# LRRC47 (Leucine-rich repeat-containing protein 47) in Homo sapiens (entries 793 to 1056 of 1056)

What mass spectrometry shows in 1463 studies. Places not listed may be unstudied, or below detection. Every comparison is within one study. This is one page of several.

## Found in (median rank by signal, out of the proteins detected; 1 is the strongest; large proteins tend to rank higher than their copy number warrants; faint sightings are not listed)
• olfactory mucosa: no. 1500 of 3300 (1 study)
• sperm: no. 1900 of 5000 (5 studies, 700 to 2900)
• fibroblastic foci: no. 1200 of 2000 (2 studies, 860 to 1600)
• LGG275 astrocytoma cells: no. 2000 of 5300 (1 study)
• ocular surface: no. 1100 of 1600 (1 study)
• placenta: no. 1200 of 2100 (2 studies, 1100 to 1400)
• SF188 cells: no. 1500 of 2800 (1 study)
• temporal lobe: no. 1700 of 3800 (1 study)
• cytotrophoblast progenitor cells: no. 1500 of 2900 (1 study)
• breast cell lines: no. 1300 of 2300 (1 study)
• skull: no. 1800 of 4200 (2 studies)
• Huh7 cells (Homo sapiens with Poliovirus): no. 1200 of 1800 (1 study)
• pheochromocytoma cells: no. 1700 of 3600 (1 study)
• lymph node: no. 1300 of 2000 (1 study)
• PEO1 cells: no. 2300 of 6300 (1 study)
• SEM cells: no. 2600 of 8100 (1 study)
• GP2d cells: no. 2300 of 6200 (1 study)
• thyroid: no. 1300 of 1900 (3 studies, 470 to 1300)
• pelvis: no. 2200 of 5400 (1 study)
• ileum: no. 1800 of 3500 (1 study)
• BJ fibroblasts: no. 1500 of 2500 (1 study)
• medulla oblongata: no. 1600 of 2900 (1 study)
• NUGC-4 cells: no. 1400 of 2300 (1 study)
• meninges: no. 1700 of 3100 (1 study)
• tumor-associated macrophages: no. 2100 of 4700 (2 studies, 1800 to 2400)
• intrahepatic cholangiocarcinoma cell lines: no. 1600 of 2700 (1 study)
• MDA-MB-435 cells: no. 1400 of 2000 (1 study)
• ERα-CALUX cells: no. 2100 of 4700 (1 study)
• SCaBER cells: no. 2300 of 5400 (1 study)
• proximal tubular epithelial cells: no. 2500 of 6400 (1 study)
• pancreatic stroma: no. 1400 of 2000 (1 study)
• KCNR cells: no. 2900 of 8700 (1 study)
• epithelium overlying fibroblastic foci: no. 1600 of 2500 (1 study)
• amnion: no. 1400 of 2100 (1 study)
• femoral artery: no. 1900 of 3600 (1 study)
• neutrophils: no. 1700 of 2900 (5 studies, 1500 to 1800)
• monocyte-derived dendritic cells: no. 1500 of 2100 (1 study)
• sonicate fluid: no. 1700 of 2700 (1 study)
• HSC-6 cells: no. 1900 of 3200 (1 study)
• Panc 10.05 cells: no. 2400 of 5500 (1 study)
• bile duct: no. 2300 of 4600 (1 study)
• low-density neutrophils: no. 1900 of 3200 (1 study)
• OMM2.3 cells: no. 1900 of 3300 (1 study)
• H1975 cells: no. 1800 of 3000 (1 study)
• MAST109 cells: no. 3200 of 8700 (1 study)
• hepatocyte-like cells: no. 2000 of 3300 (1 study)
• Mast97 cells: no. 3200 of 8700 (1 study)
• N/TERT-1 keratinocytes: no. 3200 of 6900 (1 study)
• aortic valve: no. 2400 of 3800 (1 study)
• cultured adipocytes: no. 3100 of 6000 (1 study)
• CD4+ CAR-T cells: no. 3400 of 5100 (1 study)

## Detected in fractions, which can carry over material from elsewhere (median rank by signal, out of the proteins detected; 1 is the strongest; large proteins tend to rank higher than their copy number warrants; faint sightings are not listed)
• iPSC-derived motor neurons, synaptosomes: no. 140 of 3300 (1 study)
• angular gyrus, sarkosyl-insoluble fraction: no. 260 of 7500 (1 study)
• IMR-90 cells, insoluble fraction: no. 270 of 7300 (1 study)
• iPSC-derived cortical neurons, insoluble fraction: no. 320 of 3200 (1 study)
• fibroblasts, cytosol: no. 490 of 6100 (1 study)
• fetal cortex cerebroids, soluble ECM fraction: no. 340 of 2800 (1 study)
• K562 cells, NP-40-soluble fraction: no. 480 of 5400 (1 study)
• HEK293F cells, sucrose cushion pellet: no. 300 of 2000 (1 study)
• HEK293 cells, soluble fraction: no. 440 of 4300 (1 study)
• fetal cortex cerebroids, cellular CHAPS-soluble fraction: no. 350 of 2700 (1 study)
• KU812 cells, RNA-binding proteome: no. 250 of 1400 (1 study)
• Huh7 cells, cytoplasm: no. 520 of 5700 (1 study)
• fibroblasts, cytosol (Homo sapiens with Murine respirovirus): no. 530 of 5900 (1 study)
• HEK293F cells, cytoplasm: no. 520 of 5700 (1 study)
• cerebral cortex, microvessels: no. 560 of 6100 (1 study)
• brain white matter, myelin: no. 530 of 4600 (1 study)
• HCT116 cells, cytoplasm: no. 440 of 3000 (2 studies, 370 to 500)
• cerebral cortex, synaptoneurosomes: no. 590 of 5400 (1 study)
• HEK293 cells, cytosol: no. 490 of 3500 (1 study)
• seminal plasma, extracellular vesicles: no. 410 of 2200 (1 study)
• Expi293F cells, extracellular vesicles: no. 470 of 2900 (1 study)
• fetal cortex cerebroids, insoluble extracellular matrix fraction: no. 450 of 2500 (1 study)
• NCCIT cells, membranes: no. 530 of 3400 (1 study)
• C-33 A cells, cytoplasm: no. 470 of 2300 (1 study)
• liver, microsomes: no. 650 of 3800 (1 study)
• MIA PaCa-2 cells, membranes: no. 520 of 2300 (1 study)
• brain microvascular endothelial cells, extracellular vesicles: no. 600 of 2900 (1 study)
• primary NK cells, extracellular vesicles: no. 460 of 1700 (1 study)
• kidney organoids, cellular fraction: no. 720 of 4100 (1 study)
• engineered vascular tissue, ECM-enriched extract (guanidine): no. 990 of 7800 (1 study)
• MHCC97L cells, extracellular vesicles: no. 430 of 1500 (1 study)
• SK-BR-3 cells, membranes: no. 560 of 2500 (1 study)
• MDA-MB-231 cells, culture medium: no. 600 of 2700 (1 study)
• HEK293T cells, microsomes: no. 940 of 6400 (1 study)
• angular gyrus, Sarkosyl-soluble fraction: no. 750 of 4000 (1 study)
• iPSC-derived astrocytes, extracellular vesicles: no. 730 of 3600 (1 study)
• iPSC-derived astrocytes, extracellular vesicles (Homo sapiens with JC polyomavirus): no. 740 of 3600 (1 study)
• U937 cells, culture medium: no. 560 of 2100 (1 study)
• rhabdomyosarcoma cells, membranes: no. 820 of 4500 (1 study)
• foreskin fibroblasts, cytoplasm: no. 950 of 5900 (1 study)
• HEK293F cells, cytosol: no. 680 of 2900 (1 study)
• MDA-MB-231 cells, extracellular vesicles: no. 590 of 2100 (1 study)
• metastatic melanoma tissue, extracellular vesicles: no. 1000 of 6000 (1 study)
• neuroblastoma xenograft, plasma membrane: no. 860 of 4400 (1 study)
• NCI-H358 cells in decellularized lung scaffold, extracellular matrix extract (Homo sapiens with Rattus norvegicus): no. 710 of 3000 (1 study)
• Jurkat cells, extracellular vesicles: no. 850 of 4100 (2 studies, 710 to 980)
• kidney organoids, extracellular matrix: no. 790 of 3500 (1 study)
• MDA-MB-231 cells, cytosol: no. 870 of 4200 (1 study)
• fibroblasts, organelles: no. 1100 of 6700 (1 study)
• MDA-MB-231 cells, sheddome supernatant: no. 610 of 2100 (1 study)
• fibroblasts, organelles (Homo sapiens with Murine respirovirus): no. 1100 of 6700 (1 study)
• MCF10A cells, extracellular vesicles: no. 620 of 2100 (1 study)
• HEK293 cells, culture medium: no. 680 of 2500 (1 study)
• HEK293T cells, REEP5-positive ER membrane vesicles: no. 820 of 3700 (1 study)
• naive pluripotent stem cells, chromatin: no. 1000 of 5600 (1 study)
• HCT116 cells, membranes: no. 680 of 2400 (1 study)
• spinal cord, synaptoneurosomes: no. 1000 of 5500 (1 study)
• retinal pigment epithelium, mitochondria-enriched fraction: no. 910 of 4100 (1 study)
• engineered vascular tissue, soluble extract: no. 1300 of 8100 (1 study)
• liver, low-speed pellet: no. 870 of 3600 (1 study)
• MDS-L cells, nucleus: no. 720 of 2400 (1 study)
• MIA PaCa-2 cells, culture medium: no. 760 of 2500 (1 study)
• KE-37 cells, centrosomes: no. 840 of 3000 (1 study)
• iPSC-derived astrocytes, culture medium: no. 890 of 3100 (1 study)
• PC-3 cells, membranes: no. 1100 of 4600 (1 study)
• HBEC34-KT cells, culture medium: no. 1100 of 5000 (1 study)
• iPSC-derived cardiac fibroblast matrix, decellularized extracellular matrix: no. 1200 of 5700 (1 study)
• lung cancer cell lines, culture medium: no. 1100 of 4100 (1 study)
• BLaER1 cells, chromatin: no. 1100 of 4800 (1 study)
• cancer-associated fibroblasts, culture medium: no. 1100 of 4100 (1 study)
• pancreatic cancer cell lines, culture medium: no. 1200 of 4100 (1 study)
• colorectal cancer cell lines, culture medium: no. 1200 of 4100 (1 study)
• LNCaP cells, extracellular vesicles: no. 1100 of 3800 (1 study)
• LAPC-4 cells, extracellular vesicles: no. 1400 of 5600 (1 study)
• MDA-MB-231 cells, nucleus: no. 1300 of 4600 (1 study)
• HCT116 cells, nucleus: no. 1300 of 4700 (1 study)
• HEK293T cells, extracellular vesicles: no. 1200 of 4200 (1 study)
• LS1034 cells, culture medium: no. 1400 of 5700 (1 study)
• A549 cells, early endosomes (Homo sapiens with Influenza A virus): no. 1600 of 7400 (1 study)
• retina, RIPA buffer extract: no. 1400 of 4600 (1 study)
• NGP cells, plasma membrane: no. 1600 of 5500 (1 study)
• fibroblasts, nucleus: no. 1800 of 6600 (1 study)
• fibroblasts, nucleus (Homo sapiens with Murine respirovirus): no. 1800 of 6600 (1 study)
• A549 cells, late endosomes (Homo sapiens with Influenza A virus): no. 2100 of 7200 (1 study)

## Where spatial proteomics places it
• cytosol, including cytoskeleton: HCC827 cells, MCF7 cells
• proteasome: A549 cells

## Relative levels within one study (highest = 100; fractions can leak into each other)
• haematopoietic and lymphoid cancer cell lines 100, prostate cancer cell lines 69, bone cancer cell lines 66, stomach cancer cell lines 66, down to biliary tract cancer cell lines 34
• HCC1187 cells 100, SK-BR-3 cells 97, BT-549 cells 96, HCC70 cells 84, down to HCC1569 cells 56
• cortical neurons 100, induced pluripotent stem cells 52, neural progenitor cells 44
• UT-7 cells 100, KG-1 cells 82, HEL92.1.7 cells 79, Kasumi-1 cells 74, down to OCI-AML2 cells 23
• A375 cells 100, SK-MEL-3 cells 80, G-361 cells 66, SK-MEL-1 cells 60, down to SH-4 cells 42
• KYSE-270 cells 100, TT cells 73, COR-L24 cells 69, SU.86.86 cells 41
• embryonic stem cells 100, 2102Ep cells 97, foreskin fibroblasts 46
• SK-BR-3 cells membranes 100, PNT2 cells membranes 28
• HCT116 cells 100, RPE1 cells 86, HEK293T cells 72, U2OS cells 56
• HuH-6 cells 100, SNU-387 cells 84, PLC/PRF/5 cells 65, HLE cells 58, down to PH5CH hepatocytes 36
• SK-MEL-2 cells 100, K562 cells 100, Jurkat cells 91, BLM cells 80, down to A431 cells 48
• PANC-1 cells 100, HPAC cells 97, MIA PaCa-2 cells 63, SW1990 cells 62, down to Panc 10.05 cells 22
• Huh-6 cells 100, SNU-387 cells 83, PLC/PRF/5 cells 65, HLE cells 58, down to PH5CH cells 36
• GIN28 cells 100, GIN31 cells 78, astrocytes 52, GIN8 cells 42
• GIN28 cells membranes 100, GIN31 cells membranes 76, astrocytes membranes 60, GIN8 cells membranes 42
• PANC-1 cells 100, PANC-1 and stellate cell co-culture 92, pancreatic stellate cells 32
• NIH:OVCAR-3 cells 100, OVSAHO cells 87, KURAMOCHI cells 84, A2780 cells 60, down to JHOC-5 cells 40
• bone marrow reticulocytes 100, reticulocytes 89
• K562 cells 100, MOLM-16 cells 68, NOMO-1 cells 26
• BT-549 cells 100, MCF10A cells 59, MDA-MB-231 cells 49
• fractions of MDA-MB-231 cells: small extracellular vesicles 100, blebbisomes 58, large extracellular vesicles 49, motile vesicles 47

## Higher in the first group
• human BT-549 breast cancer cells vs human MCF-10A breast epithelial cells | BT-549 triple-negative breast cancer cells vs non-tumorigenic MCF-10A cells | 1.7× (n=9)
• human Calu-3 cells | SARS-CoV-2 infection (24 h) vs mock | 1.9× (n=3)
• cortical neurons differentiated from human induced pluripotent stem cells vs neural progenitor cells differentiated from human induced pluripotent stem cells | neurons vs neural progenitor cells | 2× (n=6)
• 10-week cortical organoids differentiated from human induced pluripotent stem cells vs human induced pluripotent stem cells (UCLiOO017-A-1 line) | cortical organoids (IDMA medium) vs undifferentiated iPSCs | 1.5× (n=3)
• human neural stem cells differentiated in culture for 14 days vs human neural stem cells in culture | 14 days of differentiation (PBS) vs undifferentiated | 1.5× (n=3)
• esophageal epithelial biopsies from adults | eosinophilic esophagitis vs healthy control | 2× (n=10)
• human Flp-In T-REx HEK293 cells inducibly expressing V5-FLAG-tagged GCase or empty vector | L444P GCase overexpression vs empty vector | 1.3× (n=2)
• mitochondria isolated from human HEK293 cells | GTPBP8 knockout vs wild type | 1.6× (n=3)
• immature hepatocytes (day 16 of differentiation) derived from human embryonic stem cells | HNF4A DNA-binding domain deletion vs wild type, at day 16 | 2× (n=4)
• human Jurkat T cells | activation for 6 h vs unstimulated | 1.6× (n=3)
• human K562 cells | 10-fold excess cysteine vs complete medium (24 h) | 1.6× (n=4)
• immortalized human KM155C25 skeletal muscle satellite cells | differentiation day 3 (72 h) vs proliferating myoblasts (day -1) | 1.4× (n=3)
• immortalized human KM155C25 skeletal muscle satellite cells | differentiation day 4 (96 h) vs proliferating myoblasts (day -1) | 1.6× (n=3)
• primary human myotubes differentiated in culture from skeletal muscle myoblasts in serum-free medium | day 10 vs day 1 of differentiation, with IGF1 | 1.6× (n=4)
• human PC3 prostate cancer cells vs human RWPE-1 benign prostate epithelial cells | PC3 prostate cancer cells vs benign RWPE-1 cells, both in MEM | 2× (n=3)
• human RD embryonal rhabdomyosarcoma cells | STAU1 knockdown vs control | 1.6× (n=3)
• human ReNcell neural stem cells differentiated into neurons | day 8 vs day 0 of neuronal induction, 2D culture | 1.5× (n=2)
• human ReNcell neural stem cells differentiated into neurons | day 18 vs day 0 of neuronal induction, 2D culture | 1.4× (n=2)
• formalin-fixed paraffin-embedded soft tissue sarcoma tumours from patients | synovial sarcoma vs undifferentiated pleomorphic sarcoma | 1.6× (n=8)
• tissue-engineered human veins | reconditioning with whole blood vs decellularized | 1.8× (n=15)

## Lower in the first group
• human A549 lung carcinoma cells | PRDX6 knockdown vs control siRNA, both with 4 Gy ionizing radiation | 1.5× (n=3)
• sorted CD14++CD16- classical blood monocytes of adults | ARDS vs healthy control | 3× (n=4)
• chronically stimulated human primary CD8+ T cells expanded in culture | TWS119 (7 µmol/L) vs DMSO | 1.5× (n=3)
• microdissected parenchymal regions of pancreas from pancreatic ductal adenocarcinoma patients | neoplastic parenchyma vs histologically healthy acinar parenchyma | 1.8× (n=9)
• frontal cortex tissue homogenates from human donors | cerebral amyloid angiopathy vs non-demented controls (Braak 0-3) | 1.6× (n=5)
• human induced pluripotent stem cells undergoing hepatogenic differentiation | day 12 of hepatogenic differentiation vs day 0 undifferentiated | 2.1× (n=4)
• human induced pluripotent stem cells undergoing hepatogenic differentiation | day 12 of HC3X differentiation vs day 0 undifferentiated | 1.7× (n=4)
• proliferative early-passage human IMR90 lung fibroblasts | DMAG-17 (3 days) vs untreated | 2.2× (n=3)
• H9 human embryonic stem cells differentiating into induced neurons by NGN2 induction | day 1 vs day 0 of neuronal differentiation | 1.3× (n=2)
• H9 human embryonic stem cells differentiating into induced neurons by NGN2 induction | day 4 vs day 0 of neuronal differentiation | 1.3× (n=2)
• H9 human embryonic stem cells differentiating into induced neurons by NGN2 induction | day 6 vs day 0 of neuronal differentiation | 1.5× (n=2)
• human Ff-I01 iPSCs differentiated into hepatocyte-like cells in 2D culture | day 7 of differentiation vs day 0 iPSCs | 1.7× (n=3)
• human Ff-I01 iPSCs differentiated into hepatocyte-like cells in 2D culture | day 9 of differentiation vs day 0 iPSCs | 1.3× (n=3)
• human Ff-I01 iPSCs differentiated into hepatocyte-like cells in 2D culture | day 11 of differentiation vs day 0 iPSCs | 1.5× (n=3)
• human Ff-I01 iPSCs differentiated into hepatocyte-like cells in 2D culture | day 13 of differentiation vs day 0 iPSCs | 1.7× (n=3); this study has 2 more such comparisons
• airway cells laser-microdissected from human lung tissue sections | fibrotic uninvolved airways vs non-fibrotic control airways | 1.9× (n=6)
• airway cells laser-microdissected from human lung tissue sections | fibrotic honeycomb airways vs non-fibrotic control airways | 2× (n=6)
• formalin-fixed paraffin-embedded pancreas tissue from people | acinar cell carcinoma vs normal | 1.6× (n=9)
• formalin-fixed paraffin-embedded pancreas tissue from people | pancreatic ductal adenocarcinoma vs normal | 1.7× (n=9)
• prefrontal cortex grey matter (Brodmann area 9) of adult men | Parkinson's disease vs aged controls without neurological disease | 2.5× (n=14)
• sonicate fluid from arthroplasty components removed at revision surgery from people | periprosthetic joint infection vs non-infectious arthroplasty failure | 2× (n=24)
• human SW620 colorectal cancer cells | oxaliplatin vs untreated, both with OGT knockdown | 3.1× (n=3)
• human thymus tissue | type B3 thymoma vs type A thymoma | 2.1× (n=5)
• human U251 glioblastoma cells under continuous temozolomide treatment | temozolomide for 6 days vs untreated | 1.5× (n=5)
• human U251 glioblastoma cells under continuous temozolomide treatment | temozolomide for 10 days vs untreated | 1.7× (n=5)

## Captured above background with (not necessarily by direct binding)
• affinity purifications from human cells expressing SARS-CoV-2 Nsp1 | Nsp1 pull-down vs control pull-down | quantified only in Nsp1 (n=3)
• streptavidin pull-downs from human cultured cells expressing BirA*-Flag fusions | PHB2-BirA*-Flag pull-down vs BirA*-Flag alone | 3.8× (n=3)
• UV-crosslinked human HCT116 cells, RNA-crosslinked proteins released by targeted RNase H digestion | RNase H digestion of 18S rRNA vs no RNase H | 2.2× (n=4)
• Strep-Tactin pull-downs from human HEK293 Flp-In T-REx cells stably expressing Strep-HA tagged bait proteins | PP1alpha pull-down vs GFP alone | 3× (n=3)
• StrepTactin pull-downs from human HEK293 Flp-In T-REx cells | wild-type FUBI-eS30-StHA pull-down vs HASt-GFP pull-down | quantified only in FUBI-eS30 WT (n=3)
• StrepTactin pull-downs from human HEK293 Flp-In T-REx cells | G73,74A FUBI-eS30-StHA pull-down vs HASt-GFP pull-down | quantified only in G73,74A mutant (n=3)
• StrepTactin pull-downs from human HEK293 Flp-In T-REx cells | G74V FUBI-eS30-StHA pull-down vs HASt-GFP pull-down | quantified only in G74V mutant (n=3)
• pull-downs with recombinant AMP-Rlig1 from lysates of human HEK293 Rlig1-knockout cells vs pull-downs with beads alone from lysates of human HEK293 Rlig1-knockout cells | AMP-Rlig1 pull-down vs bead control, unstressed cells | 36× (n=3)
• pull-downs with recombinant K57A-Rlig1 from lysates of human HEK293 Rlig1-knockout cells vs pull-downs with beads alone from lysates of human HEK293 Rlig1-knockout cells | K57A-Rlig1 pull-down vs bead control, unstressed cells | 8.9× (n=3)
• pull-downs with recombinant AMP-Rlig1 from lysates of human HEK293 Rlig1-knockout cells vs pull-downs with beads alone from lysates of human HEK293 Rlig1-knockout cells | AMP-Rlig1 pull-down vs bead control, menadione-treated cells | 15× (n=3)
• pull-downs with recombinant K57A-Rlig1 from lysates of human HEK293 Rlig1-knockout cells vs pull-downs with beads alone from lysates of human HEK293 Rlig1-knockout cells | K57A-Rlig1 pull-down vs bead control, menadione-treated cells | 4.8× (n=3)
• Strep pull-downs from human HEK Flp-In T-REx cells expressing MIA40-Strep vs Strep pull-downs from human HEK Flp-In T-REx cells expressing no bait (mock) | MIA40-Strep pull-down vs mock control pull-down | 3.6× (n=8)
• antibody-guided proximity-labeling pull-downs from human HEK293T cells | anti-TOMM20 antibody vs control IgG | 5.2× (n=3)
• anti-FLAG pull-downs from human HEK293T cells | FLAG-SCRIB pull-down vs control pull-down | 340× (n=9)
• anti-GFP pull-downs from human HEK293T cells transiently expressing split-Venus fragments | FAM134C homodimer pull-down vs Venus fragments alone | 2.1× (n=3)
• pull-downs of SFB-tagged proteins from human HEK293T cells | SFB-FAM134B pull-down vs SFB-empty pull-down, both with non-targeting siRNA | 2.2× (n=3)
• anti-FLAG pull-downs from human HEK293T cells co-expressing FICD and PLD3 | FICD-FLAG pull-down vs untagged FICD control | 2.9× (n=3)
• anti-Flag pull-downs from human HEK293T cells | Flag-p62 pull-down vs empty vector pull-down | 5.9× (n=3)
• anti-EVI1 RIME pull-downs from human HNT34 cells | EVI1 pull-down vs IgG control | 4.7× (n=2)
• BAR pull-downs from human MCF7 cells | ERα BAR vs no-primary-antibody control | 2.4× (n=3)
• nucleic acid affinity pull-downs from lysates of human THP-1 cells | poly(I:C) vs poly(C) | 2.3× (n=4)

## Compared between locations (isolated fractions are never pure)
• Homo sapiens | embryonal carcinoma cells vs foreskin fibroblasts | 2.2× higher (n=3)
• archival FFPE triple-negative breast cancer tissue, laser-microdissected cellular neighborhoods | immune-enriched vs tumor-enriched cellular neighborhood | 1.8× lower (n=4)
• Homo sapiens CD4+ T cells | nucleus vs cytosol, resting cells | 4.1× lower (n=3)
• Homo sapiens CD4+ T cells | membrane/organelle fraction vs cytosol, resting cells | 2.9× lower (n=3)
• cortical brain tissue of healthy adult humans | isolated cerebral vessels vs bulk cortical tissue | 3.7× lower (n=4)
• Homo sapiens cultured cells | nucleus vs cytoplasm in mock-infected cells | 2.2× lower (n=4)
• conditioned medium of human DiFi colorectal cancer cells | supermeres vs extracellular vesicle pellet, 3D culture | quantified only in EV pellet 3D (n=3)
• Homo sapiens | embryonic stem cells vs foreskin fibroblasts | 2.2× higher (n=3)
• Homo sapiens foreskin fibroblasts | nuclear vs cytoplasmic fraction, mock-infected | 4.7× lower (n=3)
• Homo sapiens HEK293F cells | nuclear fraction vs cytoplasmic fraction | 8× lower (n=4)
• extracellular vesicles from human MDA-MB-231 breast cancer cells | MoVes vs small EVs | 2.1× lower (n=3)
• Homo sapiens | hSYN1::dTomato+ neurons vs SOX2::EGFP+ progenitors at day 60 | 1.3× higher (n=3)
• Homo sapiens | PC3 vs 22RV1 cells, both vehicle controls in full medium | 2.5× higher (n=2)
• Homo sapiens | RKO cells vs iPSCs | 1.7× lower (n=3)
• Homo sapiens | SCC-25 cells vs HSC-6 cells | 2.4× higher (n=3)
• human SW480 colorectal cancer cells | small extracellular vesicles vs cell lysate | quantified only in SW480 lysate (n=3)
• human SW480 colorectal cancer cells | small membrane-bound remnants vs cell lysate | 2.3× lower (n=3)
• human SW620 colorectal cancer cells | large extracellular vesicles vs cell lysate | 3.8× lower (n=3)
• human SW620 colorectal cancer cells | small membrane-bound remnants vs cell lysate | 1.9× lower (n=3)

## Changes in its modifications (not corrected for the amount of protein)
• S431 phosphorylation (Q8N1G4): human HCT116 cells | Salmonella infection for 2 h vs 30 min | 1.7× lower (n=3)
• S431 phosphorylation (Q8N1G4): human OVCAR5 ovarian cancer cells | cisplatin for 24 h vs untreated, V5 control cells | 2.5× lower (n=4)
• S431 phosphorylation (Q8N1G4): human PANC-1 pancreatic carcinoma cells | vvDD-IL2 vaccinia virus infection vs mock | 1.7× lower (n=4)
• S431 phosphorylation (Q8N1G4): human pluripotent stem cells differentiating into cerebral organoids | 8 days vs 0 min of differentiation | 1.4× lower (n=4)
• S431 phosphorylation (Q8N1G4): human SW-480 colorectal adenocarcinoma cells | LB-100 (4 µM, 12 h) vs untreated | 3.3× higher (n=4)
• S431 phosphorylation (Q8N1G4): human SW837 colorectal cancer cells | MRTX1257 (24 h) vs DMSO | 1.4× lower (n=4)
• S518 phosphorylation (Q8N1G4): human Jurkat T cells | activation for 6 h vs unstimulated | 2.6× lower (n=3)
• S518 phosphorylation (Q8N1G4): differentiated human SGBS adipocytes at day 12 | 2 µM rosiglitazone vs solvent control | 2.7× higher (n=4)
• S518 phosphorylation (Q8N1G4): human skin-derived mast cells cultured from skin | SCF (8 min) vs untreated | 4.2× lower (n=3)
• S520 phosphorylation (Q8N1G4): human 59M ovarian cancer cells | CT45 siRNA vs control siRNA, carboplatin | 1.6× lower (n=4)
• S520 phosphorylation (Q8N1G4): washed blood platelets from healthy adult volunteers | CRP-XL (10 µg/ml, 5 min) vs resting | 1.5× higher (n=5)
• S520 phosphorylation (Q8N1G4): mononuclear cells from acute myeloid leukemia patient blood, snap-frozen | overnight delay vs direct processing, both snap-frozen | quantified only in overnight, snap-frozen (n=2)
• S520 phosphorylation (Q8N1G4): human PANC-1 pancreatic carcinoma cells | vvDD-IL2 vaccinia virus infection vs mock | 1.7× lower (n=4)
• S520 phosphorylation (Q8N1G4): differentiated human SGBS adipocytes at day 12 | 2 µM rosiglitazone vs solvent control | 3.2× higher (n=4)
• S520 phosphorylation (Q8N1G4): human SU-DHL-4 cells | additional 10% serum (10 min) vs untreated | 2.2× higher (n=4)
• S528 phosphorylation (Q8N1G4): human cardiac organoids derived from pluripotent stem cells in culture | mavacamten vs DMSO control | quantified only in Mavacamten (n=4)
• T510 phosphorylation (Q8N1G4): differentiated human SGBS adipocytes at day 12 | 2 µM rosiglitazone vs solvent control | 2.4× higher (n=4)
• T510 phosphorylation (Q8N1G4): differentiated human SGBS adipocytes at day 12 vs human SGBS preadipocytes | differentiated adipocytes (solvent) vs preadipocytes | 1.6× higher (n=4)
• T522 phosphorylation (Q8N1G4): washed blood platelets from healthy adult volunteers | CRP-XL (10 µg/ml, 5 min) vs resting | 1.5× lower (n=5)
• T522 phosphorylation (Q8N1G4): human cardiac myocytes (HCM) in culture | 10% serum (10 min) vs untreated | 47× lower (n=4)
• Y509 phosphorylation (Q8N1G4): washed blood platelets from healthy adult volunteers | CRP-XL (10 µg/ml, 5 min) vs resting | 1.5× lower (n=5)